Protein content of hepatocytes isolated from human liver (rows 1–427 of 5125)

Hepatocytes are the parenchymal cells of the liver and make up most of its mass. They carry out nitrogen disposal through the urea cycle, gluconeogenesis, fatty acid oxidation, drug metabolism and synthesis of plasma proteins. These cells were isolated from human liver and analysed by label-free mass spectrometry alongside the liver's main non-parenchymal cell types.

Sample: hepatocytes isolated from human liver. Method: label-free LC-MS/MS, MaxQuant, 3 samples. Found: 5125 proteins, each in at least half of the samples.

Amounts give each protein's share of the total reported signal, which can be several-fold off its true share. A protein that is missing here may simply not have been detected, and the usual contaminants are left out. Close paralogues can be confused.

rank	gene	description	abundance (%)
1	CPS1	Carbamoyl-phosphate synthase [ammonia], mitochondrial	5.7
2	CES1	Liver carboxylesterase 1	2.1
3	ADH1B	All-trans-retinol dehydrogenase [NAD(+)] ADH1B	1.7
4	EPHX1	Epoxide hydrolase 1	1.6
5	ALDH2	Aldehyde dehydrogenase, mitochondrial	1.3
6	GLUD1	Glutamate dehydrogenase 1, mitochondrial	1.2
7	HMGCS2	Hydroxymethylglutaryl-CoA synthase, mitochondrial	1
8	P4HB	Protein disulfide-isomerase	0.98
9	KRT18	Keratin, type I cytoskeletal 18	0.94
10	KRT8	Keratin, type II cytoskeletal 8	0.92
11	ACTG1	Actin, cytoplasmic 2	0.87
12	HSPD1	60 kDa heat shock protein, mitochondrial	0.8
13	ACSL1	Long-chain-fatty-acid--CoA ligase 1	0.75
14	ADH4	All-trans-retinol dehydrogenase [NAD(+)] ADH4	0.73
15	ATP5F1B	ATP synthase F(1) complex subunit beta, mitochondrial	0.72
16	HSP90B1	Endoplasmin	0.72
17	ACAA2	3-ketoacyl-CoA thiolase, mitochondrial	0.71
18	AGXT	Alanine--glyoxylate aminotransferase	0.66
19	HSPA5	Endoplasmic reticulum chaperone BiP	0.65
20	ECHS1	Enoyl-CoA hydratase, mitochondrial	0.65
21	PCK2	Phosphoenolpyruvate carboxykinase [GTP], mitochondrial	0.64
22	ALDOB	Fructose-bisphosphate aldolase B	0.58
23	HSD17B4	Peroxisomal multifunctional enzyme type 2	0.58
24	PC	Pyruvate carboxylase, mitochondrial	0.58
25	EHHADH	Peroxisomal bifunctional enzyme	0.55
26	HP	Haptoglobin	0.55
27	ACAT1	Acetyl-CoA acetyltransferase, mitochondrial	0.52
28	MGST1	Microsomal glutathione S-transferase 1	0.52
29	ABAT	4-aminobutyrate aminotransferase, mitochondrial	0.5
30	CAT	Catalase	0.5
31	CALR	Calreticulin	0.49
32	ALDH6A1	Methylmalonate-semialdehyde/malonate-semialdehyde dehydrogenase [acylating], mitochondrial	0.49
33	HADHA	Trifunctional enzyme subunit alpha, mitochondrial	0.48
34	PDIA4	Protein disulfide-isomerase A4	0.48
35	PDIA3	Protein disulfide-isomerase A3	0.46
36	ALDH4A1	Delta-1-pyrroline-5-carboxylate dehydrogenase, mitochondrial	0.44
37	ALB	Albumin	0.42
38	MYH9	Myosin-9	0.42
39	ATP5F1A	ATP synthase F(1) complex subunit alpha, mitochondrial	0.41
40	GOT2	Aspartate aminotransferase, mitochondrial	0.41
41	GATM	Glycine amidinotransferase, mitochondrial	0.41
42	CYP3A4	Cytochrome P450 3A4	0.4
43	MDH2	Malate dehydrogenase, mitochondrial	0.4
44	RDH16	Retinol dehydrogenase 16	0.39
45	EEF1A1/EEF1A1P5	Elongation factor 1-alpha 1	0.39
46	H3-3A	Histone H3.3	0.39
47	DECR1	2,4-dienoyl-CoA reductase [(3E)-enoyl-CoA-producing], mitochondrial	0.39
48	GANAB	Neutral alpha-glucosidase AB	0.38
49	DCXR	L-xylulose reductase	0.37
50	HSPA9	Stress-70 protein, mitochondrial	0.35
51	H4C1	Histone H4	0.34
52	GSTA1	Glutathione S-transferase A1	0.33
53	IDH2	Isocitrate dehydrogenase [NADP], mitochondrial	0.33
54	FABP1	Fatty acid-binding protein, liver	0.33
55	NNT	NAD(P) transhydrogenase, mitochondrial	0.32
56	MTTP	Microsomal triglyceride transfer protein large subunit	0.32
57	OTC	Ornithine transcarbamylase, mitochondrial	0.32
58	CYP2E1	Cytochrome P450 2E1	0.31
59	TUBA1A/TUBA3E	Tubulin alpha-1A chain	0.31
60	FMO3	Flavin-containing monooxygenase 3	0.31
61	SLC27A5	Long-chain fatty acid transport protein 5	0.3
62	MAOB	Amine oxidase [flavin-containing] B	0.3
63	H2AC18/H2AC20	Histone H2A type 2-A	0.3
64	SPTAN1	Spectrin alpha chain, non-erythrocytic 1	0.29
65	SLC25A6	ADP/ATP translocase 3	0.29
66	ACSM2B	Acyl-coenzyme A synthetase ACSM2B, mitochondrial	0.29
67	ALDH1A1	Aldehyde dehydrogenase 1A1	0.29
68	SLC25A13	Electrogenic aspartate/glutamate antiporter SLC25A13, mitochondrial	0.29
69	ACADSB	Short/branched chain specific acyl-CoA dehydrogenase, mitochondrial	0.28
70	GLDC	Glycine dehydrogenase (decarboxylating), mitochondrial	0.28
71	TST	Thiosulfate sulfurtransferase	0.28
72	ACADVL	Very long-chain specific acyl-CoA dehydrogenase, mitochondrial	0.27
73	TUBB4B	Tubulin beta-4B chain	0.26
74	UGT1A4	UDP-glucuronosyltransferase 1A4	0.26
75	SCP2	Sterol carrier protein 2	0.25
76	C3	Complement C3	0.25
77	ECH1	Delta(3,5)-Delta(2,4)-dienoyl-CoA isomerase, mitochondrial	0.25
78	AOX1	Aldehyde oxidase	0.25
79	TMT1A	Thiol S-methyltransferase TMT1A	0.25
80	SOD2	Superoxide dismutase [Mn], mitochondrial	0.24
81	GAPDH	Glyceraldehyde-3-phosphate dehydrogenase	0.24
82	RPN1	Dolichyl-diphosphooligosaccharide--protein glycosyltransferase subunit 1	0.24
83	BHMT	Betaine--homocysteine S-methyltransferase 1	0.24
84	HADHB	Trifunctional enzyme subunit beta, mitochondrial	0.23
85	CYP2A6	Cytochrome P450 2A6	0.23
86	PPIB	Peptidyl-prolyl cis-trans isomerase B	0.23
87	CYP4F3	Cytochrome P450 4F3	0.23
88	CTSD	Cathepsin D	0.23
89	MTCH2	Mitochondrial carrier homolog 2	0.22
90	POR	NADPH--cytochrome P450 reductase	0.22
91	ADH1A	Alcohol dehydrogenase 1A	0.22
92	CYB5A	Cytochrome b5	0.22
93	GLYAT	Glycine N-acyltransferase	0.22
94	AGL	Glycogen debranching enzyme	0.22
95	ETFB	Electron transfer flavoprotein subunit beta	0.21
96	PLEC	Plectin	0.21
97	UGP2	UTP--glucose-1-phosphate uridylyltransferase	0.21
98	CYP4A11	Cytochrome P450 4A11	0.21
99	CANX	Calnexin	0.21
100	BDH1	D-beta-hydroxybutyrate dehydrogenase, mitochondrial	0.21
101	UGT2B7	UDP-glucuronosyltransferase 2B7	0.21
102	FASN	Fatty acid synthase	0.21
103	UGT2B15	UDP-glucuronosyltransferase 2B15	0.21
104	SPTBN1	Spectrin beta chain, non-erythrocytic 1	0.21
105	MAOA	Amine oxidase [flavin-containing] A	0.21
106	RRBP1	Ribosome-binding protein 1	0.2
107	ASS1	Argininosuccinate synthase	0.2
108	ALDH1L1	Cytosolic 10-formyltetrahydrofolate dehydrogenase	0.2
109	FTCD	Formimidoyltransferase-cyclodeaminase	0.2
110	HAO1	2-Hydroxyacid oxidase 1	0.2
111	PEBP1	Phosphatidylethanolamine-binding protein 1	0.19
112	HADH	Hydroxyacyl-coenzyme A dehydrogenase, mitochondrial	0.19
113	HSD11B1	11-beta-hydroxysteroid dehydrogenase 1	0.19
114	PHB1	Prohibitin 1	0.19
115	SARDH	Sarcosine dehydrogenase, mitochondrial	0.19
116	CYP2C9	Cytochrome P450 2C9	0.19
117	PHB2	Prohibitin-2	0.18
118	AIFM1	Apoptosis-inducing factor 1, mitochondrial	0.18
119	SDHA	Succinate dehydrogenase [ubiquinone] flavoprotein subunit, mitochondrial	0.18
120	H6PD	GDH/6PGL endoplasmic bifunctional protein	0.18
121	ETFA	Electron transfer flavoprotein subunit alpha, mitochondrial	0.17
122	ACADM	Medium-chain specific acyl-CoA dehydrogenase, mitochondrial	0.17
123	APMAP	Adipocyte plasma membrane-associated protein	0.17
124	CYP2C8	Cytochrome P450 2C8	0.17
125	ANXA6	Annexin A6	0.17
126	ALDH5A1	Succinate-semialdehyde dehydrogenase, mitochondrial	0.17
127	PGM1	Phosphoglucomutase-1	0.17
128	GRHPR	Glyoxylate reductase/hydroxypyruvate reductase	0.16
129	HYOU1	Hypoxia up-regulated protein 1	0.16
130	CYP2D6/CYP2D7	Cytochrome P450 2D6	0.16
131	AKR1C1	Aldo-keto reductase family 1 member C1	0.16
132	HSD17B10	3-hydroxyacyl-CoA dehydrogenase type-2	0.16
133	CYP1A2	Cytochrome P450 1A2	0.16
134	ALDH7A1	Alpha-aminoadipic semialdehyde dehydrogenase	0.16
135	FLNB	Filamin-B	0.16
136	IQGAP2	Ras GTPase-activating-like protein IQGAP2	0.16
137	SERPINA1	Alpha-1-antitrypsin	0.16
138	ACAA1	3-ketoacyl-CoA thiolase, peroxisomal	0.16
139	VDAC1	Non-selective voltage-gated ion channel VDAC1	0.16
140	PRDX3	Thioredoxin-dependent peroxide reductase, mitochondrial	0.15
141	RPN2	Dolichyl-diphosphooligosaccharide--protein glycosyltransferase subunit 2	0.15
142	ETFDH	Electron transfer flavoprotein-ubiquinone oxidoreductase, mitochondrial	0.15
143	H1-4	Histone H1.4	0.15
144	HSD17B6	17-beta-hydroxysteroid dehydrogenase type 6	0.15
145	PDIA6	Protein disulfide-isomerase A6	0.15
146	HSPA8	Heat shock cognate 71 kDa protein	0.15
147	CYB5R3	NADH-cytochrome b5 reductase 3	0.15
148	TF	Serotransferrin	0.15
149	NADK2	NAD kinase 2, mitochondrial	0.14
150	MTHFD1	C-1-tetrahydrofolate synthase, cytoplasmic	0.14
151	DMGDH	Dimethylglycine dehydrogenase, mitochondrial	0.14
152	RPS27A/UBB	Ubiquitin-ribosomal protein eS31 fusion protein	0.14
153	HSP90AA1	Heat shock protein HSP 90-alpha	0.14
154	SLC25A20	Mitochondrial carnitine/acylcarnitine carrier protein	0.14
155	SORD	Sorbitol dehydrogenase	0.14
156	H2BC12/H2BC4/H2BC12L	Histone H2B type 1-K	0.14
157	FH	Fumarate hydratase, mitochondrial	0.14
158	LDHA	L-lactate dehydrogenase A chain	0.14
159	ACADS	Short-chain specific acyl-CoA dehydrogenase, mitochondrial	0.14
160	PYGL	Glycogen phosphorylase, liver form	0.14
161	MT-CO2	Cytochrome c oxidase subunit 2	0.13
162	ARG1	Arginase-1	0.13
163	SLC27A2	Long-chain fatty acid transport protein 2	0.13
164	HSD17B13	17-beta-hydroxysteroid dehydrogenase 13	0.13
165	CRYZ	Quinone oxidoreductase	0.13
166	C4A	Complement C4-A	0.13
167	ACOX2	Peroxisomal acyl-coenzyme A oxidase 2	0.13
168	HMGCL	Hydroxymethylglutaryl-CoA lyase, mitochondrial	0.13
169	CLTC	Clathrin heavy chain 1	0.13
170	HPD	4-hydroxyphenylpyruvate dioxygenase	0.12
171	ACTN4	Alpha-actinin-4	0.12
172	HSPE1-MOB4	10 kDa heat shock protein, mitochondrial	0.12
173	FGG	Fibrinogen gamma chain	0.12
174	MMUT	Methylmalonyl-CoA mutase, mitochondrial	0.12
175	CES2	Cocaine esterase	0.12
176	PRDX6	Peroxiredoxin-6	0.12
177	SUCLG2	Succinate--CoA ligase [GDP-forming] subunit beta, mitochondrial	0.12
178	CYP27A1	Sterol 26-hydroxylase, mitochondrial	0.12
179	ACO2	Aconitate hydratase, mitochondrial	0.12
180	FBP1	Fructose-1,6-bisphosphatase 1	0.12
181	ADH6	Alcohol dehydrogenase 6	0.12
182	SOD1	Superoxide dismutase [Cu-Zn]	0.12
183	PRDX4	Peroxiredoxin-4	0.12
184	ALDH1B1	Aldehyde dehydrogenase X, mitochondrial	0.12
185	SLC25A3	Solute carrier family 25 member 3	0.12
186	HSPE1	10 kDa heat shock protein, mitochondrial	0.11
187	ENO1	Alpha-enolase	0.11
188	AGMAT	Guanidino acid hydrolase, mitochondrial	0.11
189	PRDX1	Peroxiredoxin-1	0.11
190	FMO5	Flavin-containing monooxygenase 5	0.11
191	ALDH3A2	Aldehyde dehydrogenase family 3 member A2	0.11
192	HNRNPA2B1	Heterogeneous nuclear ribonucleoproteins A2/B1	0.11
193	ATP5F1C	ATP synthase F(1) complex subunit gamma, mitochondrial	0.11
194	HSPB1	Heat shock protein beta-1	0.1
195	MAT1A	S-adenosylmethionine synthase isoform type-1	0.1
196	MTARC2	Mitochondrial amidoxime reducing component 2	0.1
197	ECHDC2	Enoyl-CoA hydratase domain-containing protein 2, mitochondrial	0.1
198	UQCRC2	Cytochrome b-c1 complex subunit 2, mitochondrial	0.1
199	MPST	3-mercaptopyruvate sulfurtransferase	0.1
200	FGA	Fibrinogen alpha chain	0.1
201	ATP2A2	Sarcoplasmic/endoplasmic reticulum calcium ATPase 2	0.1
202	PGRMC1	Membrane-associated progesterone receptor component 1	0.1
203	NNMT	Nicotinamide N-methyltransferase	0.1
204	LMNA	Prelamin-A/C	0.1
205	CPT2	Carnitine O-palmitoyltransferase 2, mitochondrial	0.098
206	RPS4X	Small ribosomal subunit protein eS4, X isoform	0.097
207	PRKCSH	Glucosidase 2 subunit beta	0.097
208	AP2B1	AP-2 complex subunit beta	0.096
209	ECI2	Enoyl-CoA delta isomerase 2	0.096
210	RIDA	2-iminobutanoate/2-iminopropanoate deaminase	0.096
211	CYP8B1	7-alpha-hydroxycholest-4-en-3-one 12-alpha-hydroxylase	0.095
212	HSDL2	Hydroxysteroid dehydrogenase-like protein 2	0.095
213	LRPPRC	Leucine-rich PPR motif-containing protein, mitochondrial	0.095
214	FGB	Fibrinogen beta chain	0.094
215	UGT2B4	UDP-glucuronosyltransferase 2B4	0.093
216	CBR1	Carbonyl reductase [NADPH] 1	0.093
217	IVD	Isovaleryl-CoA dehydrogenase, mitochondrial	0.092
218	ACOT2	Acyl-coenzyme A thioesterase 2, mitochondrial	0.091
219	AHNAK	Neuroblast differentiation-associated protein AHNAK	0.091
220	ATP5PO	ATP synthase peripheral stalk subunit OSCP, mitochondrial	0.09
221	TXNDC5	Thioredoxin domain-containing protein 5	0.09
222	SND1	Staphylococcal nuclease domain-containing protein 1	0.09
223	SLC25A1	Tricarboxylate transport protein, mitochondrial	0.09
224	UQCRC1	Cytochrome b-c1 complex subunit 1, mitochondrial	0.089
225	ORM1	Alpha-1-acid glycoprotein 1	0.089
226	ACOX1	Peroxisomal acyl-coenzyme A oxidase 1	0.089
227	PCCA	Propionyl-CoA carboxylase alpha chain, mitochondrial	0.089
228	EEF2	Elongation factor 2	0.088
229	HIBCH	3-hydroxyisobutyryl-CoA hydrolase, mitochondrial	0.088
230	BAAT	Bile acid-CoA:amino acid N-acyltransferase	0.088
231	RTN4	Reticulon-4	0.087
232	RPL13	Large ribosomal subunit protein eL13	0.087
233	TUFM	Elongation factor Tu, mitochondrial	0.087
234	ASL	Argininosuccinate lyase	0.087
235	ACAD11	Acyl-CoA dehydrogenase family member 11	0.086
236	RPL4	Large ribosomal subunit protein uL4	0.086
237	TPP1	Tripeptidyl-peptidase 1	0.086
238	GOT1	Aspartate aminotransferase, cytoplasmic	0.085
239	TGM2	Protein-glutamine gamma-glutamyltransferase 2	0.085
240	RPS3	Small ribosomal subunit protein uS3	0.084
241	SFXN1	Sideroflexin-1	0.083
242	TKFC	Triokinase/FMN cyclase	0.083
243	ACTA2	Actin, aortic smooth muscle	0.083
244	IDH1	Isocitrate dehydrogenase [NADP] cytoplasmic	0.083
245	ALDH9A1	4-trimethylaminobutyraldehyde dehydrogenase	0.082
246	DDOST	Dolichyl-diphosphooligosaccharide--protein glycosyltransferase 48 kDa subunit	0.082
247	AADAC	Arylacetamide deacetylase	0.082
248	COX4I1	Cytochrome c oxidase subunit 4 isoform 1, mitochondrial	0.082
249	RPL18	Large ribosomal subunit protein eL18	0.081
250	NDUFA4	Cytochrome c oxidase subunit NDUFA4	0.081
251	SCCPDH	Saccharopine dehydrogenase-like oxidoreductase	0.079
252	ADH1C	Alcohol dehydrogenase 1C	0.078
253	GATD3	Glutamine amidotransferase class 1 domain containing 3	0.078
254	RPS9	Small ribosomal subunit protein uS4	0.078
255	NIPSNAP1	Protein NipSnap homolog 1	0.078
256	DSP	Desmoplakin	0.078
257	ATP5MG	ATP synthase F(0) complex subunit g, mitochondrial	0.077
258	LMAN1	Protein ERGIC-53	0.077
259	RPLP0/RPLP0P6	Large ribosomal subunit protein uL10	0.077
260	SLC25A5	ADP/ATP translocase 2	0.076
261	DLD	Dihydrolipoyl dehydrogenase, mitochondrial	0.076
262	LMAN2	Vesicular integral-membrane protein VIP36	0.076
263	RPL3	Large ribosomal subunit protein uL3	0.076
264	RPL8	Large ribosomal subunit protein uL2	0.075
265	AASS	Alpha-aminoadipic semialdehyde synthase, mitochondrial	0.075
266	B4DLN1	Mitochondrial dicarboxylate carrier	0.075
267	MPC2	Mitochondrial pyruvate carrier 2	0.075
268	PIPOX	Peroxisomal sarcosine oxidase	0.075
269	SHMT2	Serine hydroxymethyltransferase, mitochondrial	0.075
270	UGT1A6	UDP-glucuronosyltransferase 1A6	0.074
271	ABCD3	ATP-binding cassette sub-family D member 3	0.074
272	PTGR1	Prostaglandin reductase 1	0.074
273	SUCLG1	Succinate--CoA ligase [ADP/GDP-forming] subunit alpha, mitochondrial	0.073
274	HSD17B11	Estradiol 17-beta-dehydrogenase 11	0.073
275	CPT1A	Carnitine O-palmitoyltransferase 1, liver isoform	0.073
276	TMT1B	Thiol S-methyltransferase TMT1B	0.073
277	RPLP2	Large ribosomal subunit protein P2	0.073
278	LRP1	Prolow-density lipoprotein receptor-related protein 1	0.072
279	ACSL5	Long-chain-fatty-acid--CoA ligase 5	0.071
280	RPL7A	Large ribosomal subunit protein eL8	0.071
281	ATP5PB	ATP synthase peripheral stalk subunit b, mitochondrial	0.071
282	RPS3A	Small ribosomal subunit protein eS1	0.07
283	ACSM2A	Acyl-coenzyme A synthetase ACSM2A, mitochondrial	0.069
284	UGT1A1	UDP-glucuronosyltransferase 1A1	0.069
285	APOB	Apolipoprotein B-100	0.068
286	YWHAE	14-3-3 protein epsilon	0.068
287	STT3A	Dolichyl-diphosphooligosaccharide--protein glycosyltransferase subunit STT3A	0.068
288	DHCR24	Delta(24)-sterol reductase	0.067
289	AK3	GTP:AMP phosphotransferase AK3, mitochondrial	0.067
290	HSD17B12	Very-long-chain 3-oxoacyl-CoA reductase	0.065
291	ERP29	Endoplasmic reticulum resident protein 29	0.065
292	PCCB	Propionyl-CoA carboxylase beta chain, mitochondrial	0.065
293	VIM	Vimentin	0.065
294	LARS1	Leucine--tRNA ligase, cytoplasmic	0.065
295	ACOT13	Acyl-coenzyme A thioesterase 13	0.064
296	ATP1A1	Sodium/potassium-transporting ATPase subunit alpha-1	0.064
297	HNRNPU	Heterogeneous nuclear ribonucleoprotein U	0.064
298	ENTPD5	Nucleoside diphosphate phosphatase ENTPD5	0.064
299	SLC25A11	Mitochondrial 2-oxoglutarate/malate carrier protein	0.064
300	PABPC1	Polyadenylate-binding protein 1	0.064
301	UGGT1	UDP-glucose:glycoprotein glucosyltransferase 1	0.063
302	TPI1	Triosephosphate isomerase	0.063
303	SHMT1	Serine hydroxymethyltransferase, cytosolic	0.063
304	TRAP1	Heat shock protein 75 kDa, mitochondrial	0.062
305	CTNNA1	Catenin alpha-1	0.062
306	PCYOX1	Prenylcysteine oxidase 1	0.062
307	VCP	Transitional endoplasmic reticulum ATPase	0.062
308	PHGDH	D-3-phosphoglycerate dehydrogenase	0.062
309	RACK1	Small ribosomal subunit protein RACK1	0.062
310	PECR	Peroxisomal trans-2-enoyl-CoA reductase	0.062
311	SPRYD4	SPRY domain-containing protein 4	0.061
312	SEC61A1	Protein transport protein Sec61 subunit alpha isoform 1	0.061
313	AKR1A1	Aldo-keto reductase family 1 member A1	0.061
314	PSAP	Prosaposin	0.06
315	MOGS	Mannosyl-oligosaccharide glucosidase	0.06
316	TECR	Very-long-chain enoyl-CoA reductase	0.059
317	RPSA	Small ribosomal subunit protein uS2	0.059
318	PXMP2	Peroxisomal membrane protein 2	0.058
319	PPIA	Peptidyl-prolyl cis-trans isomerase A	0.058
320	HSPA1B/HSPA1A	Heat shock 70 kDa protein 1B	0.057
321	SURF4	Surfeit locus protein 4	0.057
322	GSTO1	Glutathione S-transferase omega-1	0.057
323	APOE	Apolipoprotein E	0.057
324	PON1	Serum paraoxonase/arylesterase 1	0.056
325	SULT2A1	Sulfotransferase 2A1	0.056
326	EEF1G	Elongation factor 1-gamma	0.056
327	DHRS1	Dehydrogenase/reductase SDR family member 1	0.056
328	EPHX2	Bifunctional epoxide hydrolase 2	0.056
329	VDAC2	Non-selective voltage-gated ion channel VDAC2	0.056
330	GPI	Glucose-6-phosphate isomerase	0.056
331	SERPINA3	Alpha-1-antichymotrypsin	0.056
332	RPS2	Small ribosomal subunit protein uS5	0.056
333	HDLBP	Vigilin	0.056
334	SELENBP1	Methanethiol oxidase	0.056
335	HGD	Homogentisate 1,2-dioxygenase	0.056
336	SSR4	Translocon-associated protein subunit delta	0.055
337	PRKDC	DNA-dependent protein kinase catalytic subunit	0.055
338	COX5A	Cytochrome c oxidase subunit 5A, mitochondrial	0.055
339	DAD1	Dolichyl-diphosphooligosaccharide--protein glycosyltransferase subunit DAD1	0.055
340	UGDH	UDP-glucose 6-dehydrogenase	0.055
341	SDHB	Succinate dehydrogenase [ubiquinone] iron-sulfur subunit, mitochondrial	0.054
342	NDUFS1	NADH-ubiquinone oxidoreductase 75 kDa subunit, mitochondrial	0.054
343	RPS20	Small ribosomal subunit protein uS10	0.054
344	GSTK1	Glutathione S-transferase kappa 1	0.054
345	SLC37A4	Glucose-6-phosphate exchanger SLC37A4	0.054
346	H3-7	Histone H3-7	0.054
347	ADH5	Alcohol dehydrogenase class-3	0.054
348	HIBADH	3-hydroxyisobutyrate dehydrogenase, mitochondrial	0.053
349	AK2	Adenylate kinase 2, mitochondrial	0.053
350	PON3	Serum paraoxonase/lactonase 3	0.053
351	RPS8	Small ribosomal subunit protein eS8	0.053
352	ERP44	Endoplasmic reticulum resident protein 44	0.052
353	GYS2	Glycogen [starch] synthase, liver	0.052
354	STOM	Stomatin	0.052
355	ATP5PD	ATP synthase peripheral stalk subunit d, mitochondrial	0.052
356	DDT/DDTL	D-dopachrome decarboxylase	0.052
357	MCCC2	Methylcrotonoyl-CoA carboxylase beta chain, mitochondrial	0.052
358	ECI1	Enoyl-CoA delta isomerase 1, mitochondrial	0.052
359	DBT	Lipoamide acyltransferase component of branched-chain alpha-keto acid dehydrogenase complex, mitochondrial	0.052
360	CSE1L	Exportin-2	0.051
361	REEP6	Receptor expression-enhancing protein 6	0.051
362	CA2	Carbonic anhydrase 2	0.051
363	LONP1	Lon protease homolog, mitochondrial	0.051
364	DLST	Dihydrolipoyllysine-residue succinyltransferase component of 2-oxoglutarate dehydrogenase complex, mitochondrial	0.05
365	RPS6	Small ribosomal subunit protein eS6	0.05
366	ANPEP	Aminopeptidase N	0.05
367	TMED10	Transmembrane emp24 domain-containing protein 10	0.05
368	CYP4F11	Cytochrome P450 4F11	0.05
369	PGK1	Phosphoglycerate kinase 1	0.05
370	LSS	Lanosterol synthase	0.05
371	ERLIN2	Erlin-2	0.05
372	STBD1	Starch-binding domain-containing protein 1	0.049
373	SRPRB	Signal recognition particle receptor subunit beta	0.049
374	AGXT2	Alanine--glyoxylate aminotransferase 2, mitochondrial	0.049
375	ATP5MF	ATP synthase F(0) complex subunit f, mitochondrial	0.049
376	AK4	Adenylate kinase 4, mitochondrial	0.049
377	RPL6	Large ribosomal subunit protein eL6	0.049
378	HSD17B2	17-beta-hydroxysteroid dehydrogenase type 2	0.049
379	ECHDC3	Enoyl-CoA hydratase domain-containing protein 3, mitochondrial	0.048
380	SQOR	Sulfide:quinone oxidoreductase, mitochondrial	0.048
381	UGT2B10	UDP-glucuronosyltransferase 2B10	0.048
382	ACY1	Aminoacylase-1	0.048
383	QDPR	Dihydropteridine reductase	0.048
384	RPL15	Large ribosomal subunit protein eL15	0.047
385	RPL7	Large ribosomal subunit protein uL30	0.046
386	JUP	Junction plakoglobin	0.046
387	NDUFV1	NADH dehydrogenase [ubiquinone] flavoprotein 1, mitochondrial	0.046
388	MLEC	Malectin	0.046
389	PRDX5	Peroxiredoxin-5, mitochondrial	0.046
390	CRAT	Carnitine O-acetyltransferase	0.046
391	GPT	Alanine aminotransferase 1	0.045
392	CALM1	Calmodulin	0.045
393	RPS16	Small ribosomal subunit protein uS9	0.044
394	RPS18	Small ribosomal subunit protein uS13	0.044
395	RPL10/RPL10L	Large ribosomal subunit protein uL16	0.044
396	SEC61B	Protein transport protein Sec61 subunit beta	0.044
397	VIL1	Villin-1	0.044
398	CYP3A5	Cytochrome P450 3A5	0.044
399	RPL26	Large ribosomal subunit protein uL24	0.044
400	IMMT	MICOS complex subunit MIC60	0.043
401	AHCY	Adenosylhomocysteinase	0.043
402	DYNC1H1	Cytoplasmic dynein 1 heavy chain 1	0.043
403	NPM1	Nucleophosmin	0.043
404	UQCRFS1/UQCRFS1P1	Cytochrome b-c1 complex subunit Rieske, mitochondrial	0.043
405	MDH1	Malate dehydrogenase, cytoplasmic	0.042
406	SULT1A1	Sulfotransferase 1A1	0.042
407	DHX9	ATP-dependent RNA helicase A	0.042
408	EBP	3-beta-hydroxysteroid-Delta(8),Delta(7)-isomerase	0.042
409	PPA2	Inorganic pyrophosphatase 2, mitochondrial	0.042
410	NDUFA9	NADH dehydrogenase [ubiquinone] 1 alpha subcomplex subunit 9, mitochondrial	0.042
411	RPL10A	Large ribosomal subunit protein uL1	0.042
412	NAMPT	Nicotinamide phosphoribosyltransferase	0.042
413	ESYT1	Extended synaptotagmin-1	0.042
414	MYO1B	Unconventional myosin-Ib	0.041
415	ACTN1	Alpha-actinin-1	0.041
416	AKR7A3	Aldo-keto reductase family 7 member A3	0.041
417	RPS7	Small ribosomal subunit protein eS7	0.041
418	FAH	Fumarylacetoacetase	0.041
419	SFPQ	Splicing factor, proline- and glutamine-rich	0.041
420	MYH10	Myosin-10	0.041
421	HSD17B8	(3R)-3-hydroxyacyl-CoA dehydrogenase	0.041
422	LAP3	Cytosol aminopeptidase	0.041
423	MYH14	Myosin-14	0.041
424	APOA1	Apolipoprotein A-I	0.041
425	GPD1	Glycerol-3-phosphate dehydrogenase [NAD(+)], cytoplasmic	0.04
426	HNRNPK	Heterogeneous nuclear ribonucleoprotein K	0.04
427	HNRNPM	Heterogeneous nuclear ribonucleoprotein M	0.04

The urea-cycle enzyme carbamoyl-phosphate synthase 1 leads the list, followed by carboxylesterase 1, alcohol dehydrogenases and a range of mitochondrial and peroxisomal enzymes of amino acid, ketone body and fatty acid metabolism. Keratins 8 and 18, the intermediate filaments of hepatocytes, rank high. Secreted plasma proteins such as haptoglobin and albumin also appear, as expected for cells that make them.